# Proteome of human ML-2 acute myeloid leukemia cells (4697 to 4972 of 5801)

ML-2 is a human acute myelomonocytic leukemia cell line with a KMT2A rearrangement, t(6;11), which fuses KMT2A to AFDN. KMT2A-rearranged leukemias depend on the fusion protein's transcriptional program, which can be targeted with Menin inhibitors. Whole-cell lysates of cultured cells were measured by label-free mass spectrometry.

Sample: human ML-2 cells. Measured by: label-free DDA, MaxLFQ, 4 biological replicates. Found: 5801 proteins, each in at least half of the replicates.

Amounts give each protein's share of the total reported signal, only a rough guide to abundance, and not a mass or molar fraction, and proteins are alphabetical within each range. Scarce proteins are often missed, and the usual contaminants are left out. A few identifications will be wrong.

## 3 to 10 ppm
{"gene": "ACBD5", "protein_id": "Q5T8D3", "protein_name": "Acyl-CoA-binding domain-containing protein 5"}
{"gene": "ACP3", "protein_id": "P15309", "protein_name": "Prostatic acid phosphatase"}
{"gene": "ALAS1", "protein_id": "P13196", "protein_name": "5-aminolevulinate synthase, non-specific, mitochondrial"}
{"gene": "ALG9", "protein_id": "Q9H6U8", "protein_name": "Alpha-1,2-mannosyltransferase ALG9"}
{"gene": "AMFR", "protein_id": "Q9UKV5", "protein_name": "E3 ubiquitin-protein ligase AMFR"}
{"gene": "ANKRD54", "protein_id": "Q6NXT1", "protein_name": "Ankyrin repeat domain-containing protein 54"}
{"gene": "ARK2N", "protein_id": "Q96B23", "protein_name": "Protein ARK2N"}
{"gene": "ARL2BP", "protein_id": "Q9Y2Y0", "protein_name": "ADP-ribosylation factor-like protein 2-binding protein"}
{"gene": "ARNT", "protein_id": "P27540", "protein_name": "Aryl hydrocarbon receptor nuclear translocator"}
{"gene": "ARRDC1", "protein_id": "Q8N5I2", "protein_name": "Arrestin domain-containing protein 1"}
{"gene": "ATAD5", "protein_id": "Q96QE3", "protein_name": "ATPase family AAA domain-containing protein 5"}
{"gene": "ATF6B", "protein_id": "Q99941", "protein_name": "Cyclic AMP-dependent transcription factor ATF-6 beta"}
{"gene": "ATP23", "protein_id": "Q9Y6H3", "protein_name": "Mitochondrial inner membrane protease ATP23 homolog"}
{"gene": "ATP2C1", "protein_id": "P98194", "protein_name": "Calcium-transporting ATPase type 2C member 1"}
{"gene": "ATP6V0A1", "protein_id": "Q93050", "protein_name": "V-type proton ATPase 116 kDa subunit a 1"}
{"gene": "ATP8B4", "protein_id": "Q8TF62", "protein_name": "Probable phospholipid-transporting ATPase IM"}
{"gene": "ATPAF1", "protein_id": "Q5TC12", "protein_name": "ATP synthase mitochondrial F1 complex assembly factor 1"}
{"gene": "ATPAF2", "protein_id": "Q8N5M1", "protein_name": "ATP synthase mitochondrial F1 complex assembly factor 2"}
{"gene": "BANP", "protein_id": "Q8N9N5", "protein_name": "Protein BANP"}
{"gene": "BAP1", "protein_id": "Q92560", "protein_name": "Ubiquitin carboxyl-terminal hydrolase BAP1"}
{"gene": "BET1", "protein_id": "O15155", "protein_name": "BET1 homolog"}
{"gene": "BLOC1S4", "protein_id": "Q9NUP1", "protein_name": "Biogenesis of lysosome-related organelles complex 1 subunit 4"}
{"gene": "BOLA3", "protein_id": "Q53S33", "protein_name": "BolA-like protein 3"}
{"gene": "BORCS5", "protein_id": "Q969J3", "protein_name": "BLOC-1-related complex subunit 5"}
{"gene": "C11orf68", "protein_id": "Q9H3H3", "protein_name": "UPF0696 protein C11orf68"}
{"gene": "C2orf49", "protein_id": "Q9BVC5", "protein_name": "Ashwin"}
{"gene": "C3orf38", "protein_id": "Q5JPI3", "protein_name": "Uncharacterized protein C3orf38"}
{"gene": "C5orf22", "protein_id": "Q49AR2", "protein_name": "UPF0489 protein C5orf22"}
{"gene": "C6orf120", "protein_id": "Q7Z4R8", "protein_name": "UPF0669 protein C6orf120"}
{"gene": "CAAP1", "protein_id": "Q9H8G2", "protein_name": "Caspase activity and apoptosis inhibitor 1"}
{"gene": "CASC3", "protein_id": "O15234", "protein_name": "Protein CASC3"}
{"gene": "CCDC9", "protein_id": "Q9Y3X0", "protein_name": "Coiled-coil domain-containing protein 9"}
{"gene": "CCND3", "protein_id": "P30281", "protein_name": "G1/S-specific cyclin-D3"}
{"gene": "CCNH", "protein_id": "P51946", "protein_name": "Cyclin-H"}
{"gene": "CCNL2", "protein_id": "Q96S94", "protein_name": "Cyclin-L2"}
{"gene": "CCR2", "protein_id": "P41597", "protein_name": "C-C chemokine receptor type 2"}
{"gene": "CDC34", "protein_id": "P49427", "protein_name": "Ubiquitin-conjugating enzyme E2 R1"}
{"gene": "CDK5RAP2", "protein_id": "Q96SN8", "protein_name": "CDK5 regulatory subunit-associated protein 2"}
{"gene": "CDYL", "protein_id": "Q9Y232", "protein_name": "Chromodomain Y-like protein"}
{"gene": "CEBPD", "protein_id": "P49716", "protein_name": "CCAAT/enhancer-binding protein delta"}
{"gene": "CEBPG", "protein_id": "P53567", "protein_name": "CCAAT/enhancer-binding protein gamma"}
{"gene": "CEP152", "protein_id": "O94986", "protein_name": "Centrosomal protein of 152 kDa"}
{"gene": "CEP41", "protein_id": "Q9BYV8", "protein_name": "Centrosomal protein of 41 kDa"}
{"gene": "CHCHD1", "protein_id": "Q96BP2", "protein_name": "Small ribosomal subunit protein mS37"}
{"gene": "CLEC16A", "protein_id": "Q2KHT3", "protein_name": "Protein CLEC16A"}
{"gene": "CLYBL", "protein_id": "Q8N0X4", "protein_name": "Citramalyl-CoA lyase, mitochondrial"}
{"gene": "CNOT6L", "protein_id": "Q96LI5", "protein_name": "CCR4-NOT transcription complex subunit 6-like"}
{"gene": "CNOT8", "protein_id": "Q9UFF9", "protein_name": "CCR4-NOT transcription complex subunit 8"}
{"gene": "COX8A", "protein_id": "P10176", "protein_name": "Cytochrome c oxidase subunit 8A, mitochondrial"}
{"gene": "CSNK1G2", "protein_id": "P78368", "protein_name": "Casein kinase I isoform gamma-2"}
{"gene": "CTU1", "protein_id": "Q7Z7A3", "protein_name": "Cytoplasmic tRNA 2-thiolation protein 1"}
{"gene": "DAG1", "protein_id": "Q14118", "protein_name": "Dystroglycan 1"}
{"gene": "DAPK3", "protein_id": "O43293", "protein_name": "Death-associated protein kinase 3"}
{"gene": "DCP2", "protein_id": "Q8IU60", "protein_name": "m7GpppN-mRNA hydrolase"}
{"gene": "DDA1", "protein_id": "Q9BW61", "protein_name": "DET1- and DDB1-associated protein 1"}
{"gene": "DDAH2", "protein_id": "O95865", "protein_name": "Putative hydrolase DDAH2"}
{"gene": "DDX11", "protein_id": "Q96FC9", "protein_name": "ATP-dependent DNA helicase DDX11"}
{"gene": "DDX60", "protein_id": "Q8IY21", "protein_name": "Probable ATP-dependent RNA helicase DDX60"}
{"gene": "DENND1A", "protein_id": "Q8TEH3", "protein_name": "DENN domain-containing protein 1A"}
{"gene": "DHTKD1", "protein_id": "Q96HY7", "protein_name": "2-oxoadipate dehydrogenase complex component E1"}
{"gene": "DHX35", "protein_id": "Q9H5Z1", "protein_name": "Probable ATP-dependent RNA helicase DHX35"}
{"gene": "DHX40", "protein_id": "Q8IX18", "protein_name": "Probable ATP-dependent RNA helicase DHX40"}
{"gene": "DIS3L", "protein_id": "Q8TF46", "protein_name": "DIS3-like exonuclease 1"}
{"gene": "DLG1", "protein_id": "Q12959", "protein_name": "Disks large homolog 1"}
{"gene": "DOP1B", "protein_id": "Q9Y3R5", "protein_name": "Protein DOP1B"}
{"gene": "DPAGT1", "protein_id": "Q9H3H5", "protein_name": "UDP-N-acetylglucosamine--dolichyl-phosphate N-acetylglucosaminephosphotransferase"}
{"gene": "DPH5", "protein_id": "Q9H2P9", "protein_name": "Diphthine methyl ester synthase"}
{"gene": "DUS1L", "protein_id": "Q6P1R4", "protein_name": "tRNA-dihydrouridine(16/17) synthase [NAD(P)(+)]-like"}
{"gene": "DYNLT1", "protein_id": "P63172", "protein_name": "Dynein light chain Tctex-type 1"}
{"gene": "EEF1AKMT1", "protein_id": "Q8WVE0", "protein_name": "EEF1A lysine methyltransferase 1"}
{"gene": "ELF2", "protein_id": "Q15723", "protein_name": "ETS-related transcription factor Elf-2"}
{"gene": "ELOVL1", "protein_id": "Q9BW60", "protein_name": "Very long chain fatty acid elongase 1"}
{"gene": "ELP4", "protein_id": "Q96EB1", "protein_name": "Elongator complex protein 4"}
{"gene": "EMC4", "protein_id": "Q5J8M3", "protein_name": "ER membrane protein complex subunit 4"}
{"gene": "ENGASE", "protein_id": "Q8NFI3", "protein_name": "Cytosolic endo-beta-N-acetylglucosaminidase"}
{"gene": "EPDR1", "protein_id": "Q9UM22", "protein_name": "Mammalian ependymin-related protein 1"}
{"gene": "EPM2AIP1", "protein_id": "Q7L775", "protein_name": "EPM2A-interacting protein 1"}
{"gene": "ERG28", "protein_id": "Q9UKR5", "protein_name": "Ergosterol biosynthetic protein 28 homolog"}
{"gene": "ESCO2", "protein_id": "Q56NI9", "protein_name": "N-acetyltransferase ESCO2"}
{"gene": "EXD2", "protein_id": "Q9NVH0", "protein_name": "Exonuclease 3'-5' domain-containing protein 2"}
{"gene": "F5GX68", "protein_id": "F5GX68", "protein_name": ""}
{"gene": "FAM120C", "protein_id": "Q9NX05", "protein_name": "Constitutive coactivator of PPAR-gamma-like protein 2"}
{"gene": "FAM234A", "protein_id": "Q9H0X4", "protein_name": "Protein FAM234A"}
{"gene": "FAM98C", "protein_id": "Q17RN3", "protein_name": "Protein FAM98C"}
{"gene": "FASTKD5", "protein_id": "Q7L8L6", "protein_name": "FAST kinase domain-containing protein 5, mitochondrial"}
{"gene": "FOXK2", "protein_id": "Q01167", "protein_name": "Forkhead box protein K2"}
{"gene": "FPGS", "protein_id": "Q05932", "protein_name": "Folylpolyglutamate synthase, mitochondrial"}
{"gene": "FRMPD3", "protein_id": "Q5JV73", "protein_name": "FERM and PDZ domain-containing protein 3"}
{"gene": "FSAF1", "protein_id": "Q8NDD1", "protein_name": "40S small subunit processome assembly factor 1"}
{"gene": "FUT8", "protein_id": "Q9BYC5", "protein_name": "Alpha-(1,6)-fucosyltransferase"}
{"gene": "FYB1", "protein_id": "O15117", "protein_name": "FYN-binding protein 1"}
{"gene": "FYCO1", "protein_id": "Q9BQS8", "protein_name": "FYVE and coiled-coil domain-containing protein 1"}
{"gene": "GAPT", "protein_id": "Q8N292", "protein_name": "Protein GAPT"}
{"gene": "GEMIN6", "protein_id": "Q8WXD5", "protein_name": "Gem-associated protein 6"}
{"gene": "GINS2", "protein_id": "Q9Y248", "protein_name": "DNA replication complex GINS protein PSF2"}
{"gene": "GMEB1", "protein_id": "Q9Y692", "protein_name": "Glucocorticoid modulatory element-binding protein 1"}
{"gene": "GNA15", "protein_id": "P30679", "protein_name": "Guanine nucleotide-binding protein subunit alpha-15"}
{"gene": "GOSR2", "protein_id": "O14653", "protein_name": "Golgi SNAP receptor complex member 2"}
{"gene": "GPAT4", "protein_id": "Q86UL3", "protein_name": "Glycerol-3-phosphate acyltransferase 4"}
{"gene": "GPC3", "protein_id": "P51654", "protein_name": "Glypican-3"}
{"gene": "GPR183", "protein_id": "P32249", "protein_name": "G-protein coupled receptor 183"}
{"gene": "GSTA2/GSTA1/GSTA3/…", "protein_id": "P09210", "protein_name": "Glutathione S-transferase A2"}
{"gene": "GTF2A2", "protein_id": "P52657", "protein_name": "Transcription initiation factor IIA subunit 2"}
{"gene": "HDAC3", "protein_id": "O15379", "protein_name": "Histone deacetylase 3"}
{"gene": "HEATR6", "protein_id": "Q6AI08", "protein_name": "HEAT repeat-containing protein 6"}
{"gene": "HERC5", "protein_id": "Q9UII4", "protein_name": "E3 ISG15--protein ligase HERC5"}
{"gene": "HIF1AN", "protein_id": "Q9NWT6", "protein_name": "Hypoxia-inducible factor 1-alpha inhibitor"}
{"gene": "HIGD1A", "protein_id": "Q9Y241", "protein_name": "HIG1 domain family member 1A, mitochondrial"}
{"gene": "HOXA10", "protein_id": "P31260", "protein_name": "Homeobox protein Hox-A10"}
{"gene": "HSDL1", "protein_id": "Q3SXM5", "protein_name": "Inactive hydroxysteroid dehydrogenase-like protein 1"}
{"gene": "ICAM3", "protein_id": "P32942", "protein_name": "Intercellular adhesion molecule 3"}
{"gene": "IFRD2", "protein_id": "Q12894", "protein_name": "Interferon-related developmental regulator 2"}
{"gene": "ITGAX", "protein_id": "P20702", "protein_name": "Integrin alpha-X"}
{"gene": "ITPRID2", "protein_id": "P28290", "protein_name": "Protein ITPRID2"}
{"gene": "JADE1", "protein_id": "Q6IE81", "protein_name": "Protein Jade-1"}
{"gene": "JUNB", "protein_id": "P17275", "protein_name": "Transcription factor JunB"}
{"gene": "KDM5A", "protein_id": "P29375", "protein_name": "Lysine-specific demethylase 5A"}
{"gene": "KLC4", "protein_id": "Q9NSK0", "protein_name": "Kinesin light chain 4"}
{"gene": "KLF13", "protein_id": "Q9Y2Y9", "protein_name": "Krueppel-like factor 13"}
{"gene": "KLF16", "protein_id": "Q9BXK1", "protein_name": "Krueppel-like factor 16"}
{"gene": "LAMC1", "protein_id": "P11047", "protein_name": "Laminin subunit gamma-1"}
{"gene": "LDHD", "protein_id": "Q86WU2", "protein_name": "Probable D-lactate dehydrogenase, mitochondrial"}
{"gene": "LRRC14B", "protein_id": "A6NHZ5", "protein_name": "Leucine-rich repeat-containing protein 14B"}
{"gene": "MALT1", "protein_id": "Q9UDY8", "protein_name": "Mucosa-associated lymphoid tissue lymphoma translocation protein 1"}
{"gene": "MAN2A2", "protein_id": "P49641", "protein_name": "Alpha-mannosidase 2x"}
{"gene": "MARCKSL1", "protein_id": "P49006", "protein_name": "MARCKS-related protein"}
{"gene": "MARVELD1", "protein_id": "Q9BSK0", "protein_name": "MARVEL domain-containing protein 1"}
{"gene": "MBP", "protein_id": "P02686", "protein_name": "Myelin basic protein"}
{"gene": "MED6", "protein_id": "O75586", "protein_name": "Mediator of RNA polymerase II transcription subunit 6"}
{"gene": "MED9", "protein_id": "Q9NWA0", "protein_name": "Mediator of RNA polymerase II transcription subunit 9"}
{"gene": "MID1IP1", "protein_id": "Q9NPA3", "protein_name": "Mid1-interacting protein 1"}
{"gene": "MILR1", "protein_id": "Q7Z6M3", "protein_name": "Allergin-1"}
{"gene": "MLF2", "protein_id": "Q15773", "protein_name": "Myeloid leukemia factor 2"}
{"gene": "MMS22L", "protein_id": "Q6ZRQ5", "protein_name": "Protein MMS22-like"}
{"gene": "MOB2", "protein_id": "Q70IA6", "protein_name": "MOB kinase activator 2"}
{"gene": "MON1B", "protein_id": "Q7L1V2", "protein_name": "Vacuolar fusion protein MON1 homolog B"}
{"gene": "MRFAP1", "protein_id": "Q9Y605", "protein_name": "MORF4 family-associated protein 1"}
{"gene": "MRM2", "protein_id": "Q9UI43", "protein_name": "rRNA methyltransferase 2, mitochondrial"}
{"gene": "MRPL21", "protein_id": "Q7Z2W9", "protein_name": "Large ribosomal subunit protein bL21m"}
{"gene": "MRPL32", "protein_id": "Q9BYC8", "protein_name": "Large ribosomal subunit protein bL32m"}
{"gene": "MRPS33", "protein_id": "Q9Y291", "protein_name": "Small ribosomal subunit protein mS33"}
{"gene": "MSL2", "protein_id": "Q9HCI7", "protein_name": "E3 ubiquitin-protein ligase MSL2"}
{"gene": "MTHFSD", "protein_id": "Q2M296", "protein_name": "Methenyltetrahydrofolate synthase domain-containing protein"}
{"gene": "MYL6B", "protein_id": "P14649", "protein_name": "Myosin light chain 6B"}
{"gene": "MYO1C", "protein_id": "O00159", "protein_name": "Unconventional myosin-Ic"}
{"gene": "MZT2A", "protein_id": "Q6P582", "protein_name": "Mitotic-spindle organizing protein 2A"}
{"gene": "NAGPA", "protein_id": "Q9UK23", "protein_name": "N-acetylglucosamine-1-phosphodiester alpha-N-acetylglucosaminidase"}
{"gene": "NCALD", "protein_id": "P61601", "protein_name": "Neurocalcin-delta"}
{"gene": "NDOR1", "protein_id": "Q9UHB4", "protein_name": "NADPH-dependent diflavin oxidoreductase 1"}
{"gene": "NDUFB4", "protein_id": "O95168", "protein_name": "NADH dehydrogenase [ubiquinone] 1 beta subcomplex subunit 4"}
{"gene": "NECTIN2", "protein_id": "Q92692", "protein_name": "Nectin-2"}
{"gene": "NEIL3", "protein_id": "Q8TAT5", "protein_name": "Endonuclease 8-like 3"}
{"gene": "NEK3", "protein_id": "P51956", "protein_name": "Serine/threonine-protein kinase Nek3"}
{"gene": "NIBAN2", "protein_id": "Q96TA1", "protein_name": "Protein Niban 2"}
{"gene": "NLRX1", "protein_id": "Q86UT6", "protein_name": "NLR family member X1"}
{"gene": "NME6", "protein_id": "O75414", "protein_name": "Nucleoside diphosphate kinase 6"}
{"gene": "NOPCHAP1", "protein_id": "Q8N5I9", "protein_name": "NOP protein chaperone 1"}
{"gene": "NRAS", "protein_id": "P01111", "protein_name": "GTPase NRas"}
{"gene": "NUDT18", "protein_id": "Q6ZVK8", "protein_name": "8-oxo-dGDP phosphatase NUDT18"}
{"gene": "NUP42", "protein_id": "O15504", "protein_name": "Nucleoporin NUP42"}
{"gene": "ODF2", "protein_id": "Q5BJF6", "protein_name": "Outer dense fiber protein 2"}
{"gene": "ODR4", "protein_id": "Q5SWX8", "protein_name": "Protein odr-4 homolog"}
{"gene": "ORC1", "protein_id": "Q13415", "protein_name": "Origin recognition complex subunit 1"}
{"gene": "OSBPL1A", "protein_id": "Q9BXW6", "protein_name": "Oxysterol-binding protein-related protein 1"}
{"gene": "OXLD1", "protein_id": "Q5BKU9", "protein_name": "Oxidoreductase-like domain-containing protein 1"}
{"gene": "OXSM", "protein_id": "Q9NWU1", "protein_name": "3-oxoacyl-[acyl-carrier-protein] synthase, mitochondrial"}
{"gene": "PARG", "protein_id": "Q86W56", "protein_name": "Poly(ADP-ribose) glycohydrolase"}
{"gene": "PARL", "protein_id": "Q9H300", "protein_name": "Presenilin-associated rhomboid-like protein, mitochondrial"}
{"gene": "PCBD2", "protein_id": "Q9H0N5", "protein_name": "Pterin-4-alpha-carbinolamine dehydratase 2"}
{"gene": "PDCD2", "protein_id": "Q16342", "protein_name": "Programmed cell death protein 2"}
{"gene": "PDE3B", "protein_id": "Q13370", "protein_name": "cGMP-inhibited 3',5'-cyclic phosphodiesterase 3B"}
{"gene": "PDRG1", "protein_id": "Q9NUG6", "protein_name": "p53 and DNA damage-regulated protein 1"}
{"gene": "PDXP", "protein_id": "Q96GD0", "protein_name": "Chronophin"}
{"gene": "PEX5", "protein_id": "P50542", "protein_name": "Peroxisomal targeting signal 1 receptor"}
{"gene": "PEX6", "protein_id": "Q13608", "protein_name": "Peroxisomal ATPase PEX6"}
{"gene": "PHC2", "protein_id": "Q8IXK0", "protein_name": "Polyhomeotic-like protein 2"}
{"gene": "PHF10", "protein_id": "Q8WUB8", "protein_name": "PHD finger protein 10"}
{"gene": "PIGN", "protein_id": "O95427", "protein_name": "GPI ethanolamine phosphate transferase 1"}
{"gene": "PIK3C2A", "protein_id": "O00443", "protein_name": "Phosphatidylinositol 4-phosphate 3-kinase C2 domain-containing subunit alpha"}
{"gene": "PIK3R2", "protein_id": "O00459", "protein_name": "Phosphatidylinositol 3-kinase regulatory subunit beta"}
{"gene": "PKMYT1", "protein_id": "Q99640", "protein_name": "Membrane-associated tyrosine- and threonine-specific cdc2-inhibitory kinase"}
{"gene": "PLA2G15", "protein_id": "Q8NCC3", "protein_name": "Lysosomal phospholipase A and acyltransferase"}
{"gene": "PLCG1", "protein_id": "P19174", "protein_name": "1-phosphatidylinositol 4,5-bisphosphate phosphodiesterase gamma-1"}
{"gene": "PLD4", "protein_id": "Q96BZ4", "protein_name": "5'-3' exonuclease PLD4"}
{"gene": "PMS1", "protein_id": "P54277", "protein_name": "PMS1 protein homolog 1"}
{"gene": "PNPLA2", "protein_id": "Q96AD5", "protein_name": "Patatin-like phospholipase domain-containing protein 2"}
{"gene": "PNPLA6", "protein_id": "Q8IY17", "protein_name": "Patatin-like phospholipase domain-containing protein 6"}
{"gene": "POM121C", "protein_id": "A8CG34", "protein_name": "Nuclear envelope pore membrane protein POM 121C"}
{"gene": "POP7", "protein_id": "O75817", "protein_name": "Ribonuclease P protein subunit p20"}
{"gene": "PPP3CB", "protein_id": "P16298", "protein_name": "Serine/threonine-protein phosphatase 2B catalytic subunit beta isoform"}
{"gene": "PRKD2", "protein_id": "Q9BZL6", "protein_name": "Serine/threonine-protein kinase D2"}
{"gene": "PRKRIP1", "protein_id": "Q9H875", "protein_name": "PRKR-interacting protein 1"}
{"gene": "PRMT7", "protein_id": "Q9NVM4", "protein_name": "Protein arginine N-methyltransferase 7"}
{"gene": "PSTPIP2", "protein_id": "Q9H939", "protein_name": "Proline-serine-threonine phosphatase-interacting protein 2"}
{"gene": "PTGFRN", "protein_id": "Q9P2B2", "protein_name": "Prostaglandin F2 receptor negative regulator"}
{"gene": "PTGR2", "protein_id": "Q8N8N7", "protein_name": "Prostaglandin reductase 2"}
{"gene": "PTPMT1", "protein_id": "Q8WUK0", "protein_name": "Phosphatidylglycerophosphatase and protein-tyrosine phosphatase 1"}
{"gene": "PUS7L", "protein_id": "Q9H0K6", "protein_name": "Pseudouridylate synthase PUS7L"}
{"gene": "R3HDM1", "protein_id": "Q15032", "protein_name": "R3H domain-containing protein 1"}
{"gene": "RAB24", "protein_id": "Q969Q5", "protein_name": "Ras-related protein Rab-24"}
{"gene": "RABGAP1L", "protein_id": "Q5R372", "protein_name": "Rab GTPase-activating protein 1-like"}
{"gene": "RAD51AP1", "protein_id": "Q96B01", "protein_name": "RAD51-associated protein 1"}
{"gene": "RAMAC", "protein_id": "Q9BTL3", "protein_name": "RNA guanine-N7 methyltransferase activating subunit"}
{"gene": "RAP1A", "protein_id": "P62834", "protein_name": "Ras-related protein Rap-1A"}
{"gene": "RASSF5", "protein_id": "Q8WWW0", "protein_name": "Ras association domain-containing protein 5"}
{"gene": "RBIS", "protein_id": "Q8N0T1", "protein_name": "Ribosomal biogenesis factor"}
{"gene": "RCCD1", "protein_id": "A6NED2", "protein_name": "RCC1 domain-containing protein 1"}
{"gene": "RIPK3", "protein_id": "Q9Y572", "protein_name": "Receptor-interacting serine/threonine-protein kinase 3"}
{"gene": "RNF138", "protein_id": "Q8WVD3", "protein_name": "E3 ubiquitin-protein ligase RNF138"}
{"gene": "RPAP2", "protein_id": "Q8IXW5", "protein_name": "Putative RNA polymerase II subunit B1 CTD phosphatase RPAP2"}
{"gene": "RPL26L1", "protein_id": "Q9UNX3", "protein_name": "Ribosomal protein uL24-like"}
{"gene": "RTN4IP1", "protein_id": "Q8WWV3", "protein_name": "NAD(P)H oxidoreductase RTN4IP1, mitochondrial"}
{"gene": "SCRN2", "protein_id": "Q96FV2", "protein_name": "Secernin-2"}
{"gene": "SDHAF2", "protein_id": "Q9NX18", "protein_name": "Succinate dehydrogenase assembly factor 2, mitochondrial"}
{"gene": "SERPINB2", "protein_id": "P05120", "protein_name": "Plasminogen activator inhibitor 2"}
{"gene": "SGF29", "protein_id": "Q96ES7", "protein_name": "SAGA-associated factor 29"}
{"gene": "SGK3", "protein_id": "Q96BR1", "protein_name": "Serine/threonine-protein kinase Sgk3"}
{"gene": "SIRT5", "protein_id": "Q9NXA8", "protein_name": "NAD-dependent protein deacylase sirtuin-5, mitochondrial"}
{"gene": "SKA3", "protein_id": "Q8IX90", "protein_name": "Spindle and kinetochore-associated protein 3"}
{"gene": "SKP2", "protein_id": "Q13309", "protein_name": "S-phase kinase-associated protein 2"}
{"gene": "SLC12A2", "protein_id": "P55011", "protein_name": "Solute carrier family 12 member 2"}
{"gene": "SLC12A6", "protein_id": "Q9UHW9", "protein_name": "Solute carrier family 12 member 6"}
{"gene": "SLC15A4", "protein_id": "Q8N697", "protein_name": "Solute carrier family 15 member 4"}
{"gene": "SLC30A9", "protein_id": "Q6PML9", "protein_name": "Proton-coupled zinc antiporter SLC30A9, mitochondrial"}
{"gene": "SLC39A6", "protein_id": "Q13433", "protein_name": "Zinc transporter ZIP6"}
{"gene": "SMAD1", "protein_id": "Q15797", "protein_name": "Mothers against decapentaplegic homolog 1"}
{"gene": "SMG7", "protein_id": "Q92540", "protein_name": "Nonsense-mediated mRNA decay factor SMG7"}
{"gene": "SMYD2", "protein_id": "Q9NRG4", "protein_name": "N-lysine methyltransferase SMYD2"}
{"gene": "SMYD3", "protein_id": "Q9H7B4", "protein_name": "Histone-lysine N-methyltransferase SMYD3"}
{"gene": "SNRNP27", "protein_id": "Q8WVK2", "protein_name": "U4/U6.U5 small nuclear ribonucleoprotein 27 kDa protein"}
{"gene": "SNX30", "protein_id": "Q5VWJ9", "protein_name": "Sorting nexin-30"}
{"gene": "SNX8", "protein_id": "Q9Y5X2", "protein_name": "Sorting nexin-8"}
{"gene": "SORBS3", "protein_id": "O60504", "protein_name": "Vinexin"}
{"gene": "SORL1", "protein_id": "Q92673", "protein_name": "Sortilin-related receptor"}
{"gene": "SPPL2B", "protein_id": "Q8TCT7", "protein_name": "Signal peptide peptidase-like 2B"}
{"gene": "SPRYD7", "protein_id": "Q5W111", "protein_name": "SPRY domain-containing protein 7"}
{"gene": "SREK1IP1", "protein_id": "Q8N9Q2", "protein_name": "Protein SREK1IP1"}
{"gene": "STEEP1", "protein_id": "Q9H5V9", "protein_name": "STING ER exit protein"}
{"gene": "TAF2", "protein_id": "Q6P1X5", "protein_name": "Transcription initiation factor TFIID subunit 2"}
{"gene": "TAF7", "protein_id": "Q15545", "protein_name": "Transcription initiation factor TFIID subunit 7"}
{"gene": "TANC1", "protein_id": "Q9C0D5", "protein_name": "Protein TANC1"}
{"gene": "TANGO6", "protein_id": "Q9C0B7", "protein_name": "Transport and Golgi organization protein 6 homolog"}
{"gene": "TANK", "protein_id": "Q92844", "protein_name": "TRAF family member-associated NF-kappa-B activator"}
{"gene": "TAOK1", "protein_id": "Q7L7X3", "protein_name": "Serine/threonine-protein kinase TAO1"}
{"gene": "TARBP2", "protein_id": "Q15633", "protein_name": "RISC-loading complex subunit TARBP2"}
{"gene": "TBP/TBPL2", "protein_id": "P20226", "protein_name": "TATA-box-binding protein"}
{"gene": "TCF3", "protein_id": "P15923", "protein_name": "Transcription factor E2-alpha"}
{"gene": "TGFBR1", "protein_id": "P36897", "protein_name": "TGF-beta receptor type-1"}
{"gene": "TGS1", "protein_id": "Q96RS0", "protein_name": "Trimethylguanosine synthase"}
{"gene": "THAP12", "protein_id": "O43422", "protein_name": "52 kDa repressor of the inhibitor of the protein kinase"}
{"gene": "THBD", "protein_id": "P07204", "protein_name": "Thrombomodulin"}
{"gene": "TLK1", "protein_id": "Q9UKI8", "protein_name": "Serine/threonine-protein kinase tousled-like 1"}
{"gene": "TMUB1", "protein_id": "Q9BVT8", "protein_name": "Transmembrane and ubiquitin-like domain-containing protein 1"}
{"gene": "TOR2A", "protein_id": "Q5JU69", "protein_name": "Torsin-2A"}
{"gene": "TRERF1", "protein_id": "Q96PN7", "protein_name": "Transcriptional-regulating factor 1"}
{"gene": "TRIM32", "protein_id": "Q13049", "protein_name": "E3 ubiquitin-protein ligase TRIM32"}
{"gene": "TRPM2", "protein_id": "O94759", "protein_name": "Transient receptor potential cation channel subfamily M member 2"}
{"gene": "TSC2", "protein_id": "P49815", "protein_name": "Tuberin"}
{"gene": "TTC17", "protein_id": "Q96AE7", "protein_name": "Tetratricopeptide repeat protein 17"}
{"gene": "TTC33", "protein_id": "Q6PID6", "protein_name": "Tetratricopeptide repeat protein 33"}
{"gene": "TTC7A", "protein_id": "Q9ULT0", "protein_name": "Tetratricopeptide repeat protein 7A"}
{"gene": "UBP1", "protein_id": "Q9NZI7", "protein_name": "Upstream-binding protein 1"}
{"gene": "ULK3", "protein_id": "Q6PHR2", "protein_name": "Serine/threonine-protein kinase ULK3"}
{"gene": "UXS1", "protein_id": "Q8NBZ7", "protein_name": "UDP-glucuronic acid decarboxylase 1"}
{"gene": "VMA22", "protein_id": "Q96NT0", "protein_name": "Vacuolar ATPase assembly protein VMA22"}
{"gene": "VPS26C", "protein_id": "O14972", "protein_name": "Vacuolar protein sorting-associated protein 26C"}
{"gene": "VPS37B", "protein_id": "Q9H9H4", "protein_name": "Vacuolar protein sorting-associated protein 37B"}
{"gene": "WDR83", "protein_id": "Q9BRX9", "protein_name": "WD repeat domain-containing protein 83"}
{"gene": "WDSUB1", "protein_id": "Q8N9V3", "protein_name": "WD repeat, SAM and U-box domain-containing protein 1"}
{"gene": "WWP2", "protein_id": "O00308", "protein_name": "NEDD4-like E3 ubiquitin-protein ligase WWP2"}
{"gene": "XXYLT1", "protein_id": "Q8NBI6", "protein_name": "Xyloside xylosyltransferase 1"}
{"gene": "ZC3H7B", "protein_id": "Q9UGR2", "protein_name": "Zinc finger CCCH domain-containing protein 7B"}
{"gene": "ZDHHC20", "protein_id": "Q5W0Z9", "protein_name": "Palmitoyltransferase ZDHHC20"}
{"gene": "ZFYVE19", "protein_id": "Q96K21", "protein_name": "Abscission/NoCut checkpoint regulator"}
{"gene": "ZMYND11", "protein_id": "Q15326", "protein_name": "Zinc finger MYND domain-containing protein 11"}
{"gene": "ZNF687", "protein_id": "Q8N1G0", "protein_name": "Zinc finger protein 687"}